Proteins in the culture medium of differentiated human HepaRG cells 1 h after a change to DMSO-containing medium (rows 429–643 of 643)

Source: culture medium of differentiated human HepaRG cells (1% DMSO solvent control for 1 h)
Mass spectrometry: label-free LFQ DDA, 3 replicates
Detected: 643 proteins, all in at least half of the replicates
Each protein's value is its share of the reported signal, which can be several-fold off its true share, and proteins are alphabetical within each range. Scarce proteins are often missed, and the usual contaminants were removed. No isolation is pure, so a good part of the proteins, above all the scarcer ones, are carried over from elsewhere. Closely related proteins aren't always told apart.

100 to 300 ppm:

| symbol | protein name | annotated in |
| --- | --- | --- |
| ACTR1A/ACTR1B | Alpha-centractin | cytoplasm and cytoskeleton |
| ACTR2 | Actin-related protein 2 | cytoplasm and cytoskeleton |
| ACTR3 | Actin-related protein 3 | cytoplasm and cytoskeleton |
| AIFM1 | Apoptosis-inducing factor 1, mitochondrial | mitochondrion and cytoplasm |
| ANPEP | Aminopeptidase N | cell membrane |
| AP2B1 | AP-2 complex subunit beta | cell membrane and membrane |
| ARPC1B | Actin-related protein 2/3 complex subunit 1B | cytoplasm and cytoskeleton |
| ARPC2 | Actin-related protein 2/3 complex subunit 2 | cytoplasm and cytoskeleton |
| ARPC4 | Actin-related protein 2/3 complex subunit 4 | cytoplasm and cytoskeleton |
| ATP6V1A | V-type proton ATPase catalytic subunit A | cytoplasm and cytosol |
| BDH2 | Dehydrogenase/reductase SDR family member 6 | cytoplasm |
| CCT5 | T-complex protein 1 subunit epsilon | cytoplasm and cytoskeleton |
| CFH | Complement factor H | secreted |
| CFI | Complement factor I | secreted and extracellular space |
| CLTA | Clathrin light chain A | cytoplasmic vesicle membrane and membrane |
| COPG1 | Coatomer subunit gamma-1 | cytoplasm and Golgi |
| DDB1 | DNA damage-binding protein 1 | cytoplasm and nucleus |
| EIF2S3/EIF2S3B | Eukaryotic translation initiation factor 2 subunit 3 | cytoplasm and cytosol |
| EIF3B | Eukaryotic translation initiation factor 3 subunit B | cytoplasm and stress granule |
| EIF5 | Eukaryotic translation initiation factor 5 | cytoplasm |
| ERH | Enhancer of rudimentary homolog | nucleus |
| FUBP1 | Far upstream element-binding protein 1 | nucleus |
| GLOD4 | Glyoxalase domain-containing protein 4 | mitochondrion |
| GSTT1 | Glutathione S-transferase theta-1 | cytoplasm |
| HNRNPU | Heterogeneous nuclear ribonucleoprotein U | nucleus and chromosome |
| HSPA9 | Stress-70 protein, mitochondrial | mitochondrion and nucleus |
| IGFBP4 | Insulin-like growth factor-binding protein 4 | secreted |
| IL18 | Interleukin-18 | cytoplasm and cytosol |
| IMPA1 | Inositol monophosphatase 1 | cytoplasm |
| IMPDH2 | Inosine-5'-monophosphate dehydrogenase 2 | cytoplasm and nucleus |
| IQGAP1 | Ras GTPase-activating-like protein IQGAP1 | cell membrane and nucleus |
| LASP1 | LIM and SH3 domain protein 1 | cytoplasm and cell cortex |
| LEAP2 | Liver-expressed antimicrobial peptide 2 | secreted |
| LGALS1 | Galectin-1 | secreted and extracellular space |
| LRRC59 | Leucine-rich repeat-containing protein 59 | microsome membrane and endoplasmic reticulum |
| NANS | N-acetylneuraminate-9-phosphate synthase |  |
| NAP1L1 | Nucleosome assembly protein 1-like 1 | nucleus and melanosome |
| NPC2 | NPC intracellular cholesterol transporter 2 | secreted and endoplasmic reticulum |
| NUDC | Nuclear migration protein nudC | cytoplasm and cytoskeleton |
| PAFAH1B2 | Platelet-activating factor acetylhydrolase IB subunit alpha2 | cytoplasm |
| PDCD6IP | Programmed cell death 6-interacting protein | cytoplasm and cytosol |
| PLS3/LCP1 | Plastin-3 | cytoplasm |
| PNPO | Pyridoxine-5'-phosphate oxidase |  |
| PRKCSH | Glucosidase 2 subunit beta | endoplasmic reticulum |
| PRKDC | DNA-dependent protein kinase catalytic subunit | nucleus and nucleolus |
| PSMB3 | Proteasome subunit beta type-3 | cytoplasm and nucleus |
| PSMD6 | 26S proteasome non-ATPase regulatory subunit 6 |  |
| PSME2 | Proteasome activator complex subunit 2 |  |
| RANBP1 | Ran-specific GTPase-activating protein |  |
| RARS1 | Arginine--tRNA ligase, cytoplasmic | cytoplasm and cytosol |
| RPL23A | Large ribosomal subunit protein uL23 | cytoplasm and nucleus |
| RPL35A | Large ribosomal subunit protein eL33 | cytoplasm |
| RPLP1 | Large ribosomal subunit protein P1 |  |
| RPS14 | Small ribosomal subunit protein uS11 | cytoplasm and nucleus |
| RPS26/RPS26P11 | Small ribosomal subunit protein eS26 | cytoplasm and cytosol |
| S100A11 | Protein S100-A11 | cytoplasm and nucleus |
| SARS1 | Serine--tRNA ligase, cytoplasmic | cytoplasm and nucleus |
| SERBP1 | SERPINE1 mRNA-binding protein 1 | cytoplasm and nucleus |
| SERPINB6 | Serpin B6 | cytoplasm |
| SERPINE1 | Plasminogen activator inhibitor 1 | secreted |
| SNRPD2 | Small nuclear ribonucleoprotein Sm D2 | cytoplasm and cytosol |
| SRXN1 | Sulfiredoxin-1 | cytoplasm |
| STARD10 | START domain-containing protein 10 | cell projection and cilium |
| TFG | Protein TFG | endoplasmic reticulum |
| TUFM | Elongation factor Tu, mitochondrial | mitochondrion |
| VARS1 | Valine--tRNA ligase |  |

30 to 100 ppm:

| symbol | description | annotated in |
| --- | --- | --- |
| ADAM9 | Disintegrin and metalloproteinase domain-containing protein 9 | cell membrane and secreted |
| ADH6 | Alcohol dehydrogenase 6 | cytoplasm |
| AFM | Afamin | secreted |
| AGRN | Agrin | secreted and extracellular space |
| ALCAM | CD166 antigen | cell membrane and cell projection |
| ALDH6A1 | Methylmalonate-semialdehyde/malonate-semialdehyde dehydrogenase [acylating], mitochondrial | mitochondrion |
| ANG | Angiogenin | secreted and nucleus |
| ANGPTL3 | Angiopoietin-related protein 3 | secreted and cell projection |
| APP | Amyloid-beta precursor protein | cell membrane and membrane |
| ARCN1 | Coatomer subunit delta | cytoplasm and Golgi |
| ARPC3 | Actin-related protein 2/3 complex subunit 3 | cytoplasm and cytoskeleton |
| ATOX1 | Copper transport protein ATOX1 |  |
| B4GALT1 | Beta-1,4-galactosyltransferase 1 | Golgi and cell membrane |
| BAG3 | BAG family molecular chaperone regulator 3 | nucleus and cytoplasm |
| BANF1 | Barrier-to-autointegration factor | nucleus and chromosome |
| BMP1 | Bone morphogenetic protein 1 | Golgi and secreted |
| BTD | Biotinidase | secreted and extracellular space |
| C1R | Complement C1r subcomponent | secreted and cell surface |
| C2 | Complement C2 | secreted and cell surface |
| C4A | Complement C4-A | secreted and synapse |
| C4BPA | C4b-binding protein alpha chain | secreted |
| CALD1 | Caldesmon | cytoplasm and cytoskeleton |
| CALU | Calumenin | endoplasmic reticulum and Golgi |
| CAPN1 | Calpain-1 catalytic subunit | cytoplasm and cell membrane |
| CD14 | Monocyte differentiation antigen CD14 | cell membrane and secreted |
| CFHR1 | Complement factor H-related protein 1 | secreted |
| CHI3L1 | Chitinase-3-like protein 1 | secreted and extracellular space |
| CLSTN1 | Calsyntenin-1 | postsynaptic cell membrane and endoplasmic reticulum |
| COL18A1 | Collagen alpha-1(XVIII) chain | secreted and extracellular space |
| CORO1C | Coronin-1C | cell membrane and cell projection |
| COX6B1 | Cytochrome c oxidase subunit 6B1 | mitochondrion |
| CP | Ceruloplasmin | secreted |
| CPB2 | Carboxypeptidase B2 | secreted |
| CPE | Carboxypeptidase E | cytoplasmic vesicle and secretory vesicle |
| CPN2 | Carboxypeptidase N subunit 2 | secreted |
| CSF1 | Macrophage colony-stimulating factor 1 | cell membrane and secreted |
| CTSC | Dipeptidyl peptidase 1 | lysosome |
| CTSZ | Cathepsin Z | lysosome |
| CXCL13 | C-X-C motif chemokine 13 | secreted |
| CYP3A4/CYP3A7 | Cytochrome P450 3A4 | endoplasmic reticulum and microsome membrane |
| DAG1 | Dystroglycan 1 | secreted and extracellular space |
| DDX1 | ATP-dependent RNA helicase DDX1 | nucleus and cytoplasm |
| DKK1 | Dickkopf-related protein 1 | secreted |
| DLST | Dihydrolipoyllysine-residue succinyltransferase component of 2-oxoglutarate dehydrogenase complex, mitochondrial | mitochondrion and nucleus |
| DNAJC3 | DnaJ homolog subfamily C member 3 | endoplasmic reticulum |
| DYNC1H1 | Cytoplasmic dynein 1 heavy chain 1 | cytoplasm and cytoskeleton |
| ECHS1 | Enoyl-CoA hydratase, mitochondrial | mitochondrion |
| EFEMP1 | EGF-containing fibulin-like extracellular matrix protein 1 | secreted and extracellular space |
| EIF2S1 | Eukaryotic translation initiation factor 2 subunit 1 | cytoplasm and stress granule |
| EIF4H | Eukaryotic translation initiation factor 4H | cytoplasm and perinuclear region |
| ELAVL1 | ELAV-like protein 1 | cytoplasm and nucleus |
| EPRS1 | Bifunctional glutamate/proline--tRNA ligase | cytoplasm and cytosol |
| F12 | Coagulation factor XII | secreted |
| F13B | Coagulation factor XIII B chain | secreted |
| FGL1 | Fibrinogen-like protein 1 | secreted |
| FSTL1 | Follistatin-related protein 1 | secreted |
| FSTL3 | Follistatin-related protein 3 | secreted and nucleus |
| FUS/TAF15 | RNA-binding protein FUS | nucleus |
| G3BP1 | Ras GTPase-activating protein-binding protein 1 | cytoplasm and cytosol |
| GANAB | Neutral alpha-glucosidase AB | endoplasmic reticulum and Golgi |
| GARS1 | Glycine--tRNA ligase | cytoplasm and cell projection |
| GDF15 | Growth/differentiation factor 15 | secreted |
| GDI1 | Rab GDP dissociation inhibitor alpha | cytoplasm and Golgi |
| GGCT | Gamma-glutamylcyclotransferase |  |
| GGH | Gamma-glutamyl hydrolase | secreted and extracellular space |
| GLUD1/GLUD2 | Glutamate dehydrogenase 1, mitochondrial | mitochondrion and endoplasmic reticulum |
| GNB2 | Guanine nucleotide-binding protein G(I)/G(S)/G(T) subunit beta-2 | cytoplasm and perinuclear region |
| GOLM1 | Golgi membrane protein 1 | Golgi |
| H6PD | GDH/6PGL endoplasmic bifunctional protein | endoplasmic reticulum |
| HABP2 | Factor VII-activating protease | secreted |
| HADHA | Trifunctional enzyme subunit alpha, mitochondrial | mitochondrion |
| HADHB | Trifunctional enzyme subunit beta, mitochondrial | mitochondrion and endoplasmic reticulum |
| HARS1/HARS2 | Histidine--tRNA ligase, cytoplasmic | cytoplasm |
| HEBP2 | Heme-binding protein 2 | cytoplasm and mitochondrion |
| HEXB | Beta-hexosaminidase subunit beta | lysosome and cytoplasmic vesicle |
| HLA-A/HLA-H | HLA class I histocompatibility antigen, A alpha chain | cell membrane and endoplasmic reticulum |
| HMGCS1/HMGCS2 | Hydroxymethylglutaryl-CoA synthase, cytoplasmic | cytoplasm |
| HNRNPF | Heterogeneous nuclear ribonucleoprotein F | nucleus and nucleoplasm |
| HPR | Haptoglobin-related protein | secreted |
| HSPE1 | 10 kDa heat shock protein, mitochondrial | mitochondrion |
| HTRA1 | Serine protease HTRA1 | cell membrane and secreted |
| IARS1 | Isoleucine--tRNA ligase, cytoplasmic | cytoplasm and cytosol |
| IGFBP1 | Insulin-like growth factor-binding protein 1 | secreted |
| IGFBP7 | Insulin-like growth factor-binding protein 7 | secreted |
| IL1RL1 | Interleukin-1 receptor-like 1 | cell membrane and secreted |
| ILF3 | Interleukin enhancer-binding factor 3 | nucleus and nucleolus |
| KLKB1 | Plasma kallikrein | secreted |
| LBP | Lipopolysaccharide-binding protein | secreted and cytoplasmic granule membrane |
| LCN2 | Neutrophil gelatinase-associated lipocalin | secreted and cytoplasmic granule lumen |
| LDLR | Low-density lipoprotein receptor | cell membrane and membrane |
| LMAN2 | Vesicular integral-membrane protein VIP36 | endoplasmic reticulum and Golgi |
| LRG1 | Leucine-rich alpha-2-glycoprotein | secreted |
| LUM | Lumican | secreted and extracellular space |
| MAN1A1 | Mannosyl-oligosaccharide 1,2-alpha-mannosidase IA | Golgi |
| MET | Hepatocyte growth factor receptor | membrane and secreted |
| MFGE8 | Lactadherin | membrane and secreted |
| MMP3 | Stromelysin-1 | secreted and extracellular space |
| MYDGF | Myeloid-derived growth factor | secreted and endoplasmic reticulum |
| NRP1 | Neuropilin-1 | secreted and mitochondrion |
| NUCB1 | Nucleobindin-1 | Golgi and cytoplasm |
| OLA1 | Obg-like ATPase 1 | cytoplasm and nucleus |
| PAFAH1B1 | Platelet-activating factor acetylhydrolase IB subunit beta | cytoplasm and cytoskeleton |
| PCMT1 | Protein-L-isoaspartate(D-aspartate) O-methyltransferase | cytoplasm and cytosol |
| PCNA | Proliferating cell nuclear antigen | nucleus |
| PDIA6 | Protein disulfide-isomerase A6 | endoplasmic reticulum and cell membrane |
| PRNP | Major prion protein | cell membrane and Golgi |
| PROS1 | Vitamin K-dependent protein S | secreted |
| PRSS23 | Serine protease 23 | secreted |
| PSAT1 | Phosphoserine aminotransferase |  |
| PSMB7 | Proteasome subunit beta type-7 | cytoplasm and nucleus |
| PTBP1/PTBP3 | Polypyrimidine tract-binding protein 1 | nucleus |
| PYGB | Glycogen phosphorylase, brain form |  |
| QARS1 | Glutamine--tRNA ligase | cytoplasm and cytosol |
| RBMX/RBMXL1 | RNA-binding motif protein, X chromosome | nucleus |
| REEP6 | Receptor expression-enhancing protein 6 | endoplasmic reticulum and cytoplasmic vesicle |
| RNASE4 | Ribonuclease 4 | secreted |
| RPS27/RPS27L | Small ribosomal subunit protein eS27 | cytoplasm and nucleus |
| RRBP1 | Ribosome-binding protein 1 | endoplasmic reticulum |
| RUVBL2 | RuvB-like 2 | nucleus and nucleoplasm |
| SAA2 | Serum amyloid A-2 protein | secreted |
| SAA4 | Serum amyloid A-4 protein | secreted |
| SDF4 | 45 kDa calcium-binding protein | Golgi and cytoplasm |
| SEC22B | Vesicle-trafficking protein SEC22b | endoplasmic reticulum and Golgi |
| SEC31A | Protein transport protein Sec31A | cytoplasm and cytoplasmic vesicle |
| SERPINA10 | Protein Z-dependent protease inhibitor | secreted |
| SERPINA4 | Kallistatin | secreted |
| SERPINA5 | Plasma serine protease inhibitor | secreted and extracellular space |
| SIL1 | Nucleotide exchange factor SIL1 | endoplasmic reticulum |
| SLC25A3 | Solute carrier family 25 member 3 | mitochondrion |
| SMOC1 | SPARC-related modular calcium-binding protein 1 | secreted and extracellular space |
| SNRPD3 | Small nuclear ribonucleoprotein Sm D3 | cytoplasm and cytosol |
| SPINK1 | Serine protease inhibitor Kazal-type 1 | secreted |
| SPP1 | Osteopontin | secreted |
| SRP14 | Signal recognition particle 14 kDa protein | cytoplasm |
| STC2 | Stanniocalcin-2 | secreted |
| TFPI | Tissue factor pathway inhibitor | secreted and microsome membrane |
| TGFBI | Transforming growth factor-beta-induced protein ig-h3 | secreted and extracellular space |
| TIMM13 | Mitochondrial import inner membrane translocase subunit Tim13 | mitochondrion |
| TIMP2 | Metalloproteinase inhibitor 2 | secreted |
| TNC | Tenascin | secreted and extracellular space |
| TNFRSF12A | Tumor necrosis factor receptor superfamily member 12A | membrane |
| TPP1 | Tripeptidyl-peptidase 1 | lysosome and melanosome |
| TRIM28 | Transcription intermediary factor 1-beta | nucleus |
| TSKU | Tsukushi | secreted |
| TSN | Translin | cytoplasm and nucleus |
| VAPA | Vesicle-associated membrane protein-associated protein A | endoplasmic reticulum and cell membrane |
| VASN | Vasorin | membrane and secreted |
| VPS29 | Vacuolar protein sorting-associated protein 29 | cytoplasm and membrane |

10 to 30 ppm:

| gene | name | annotated in |
| --- | --- | --- |
| ACP1 | Low molecular weight phosphotyrosine protein phosphatase | cytoplasm |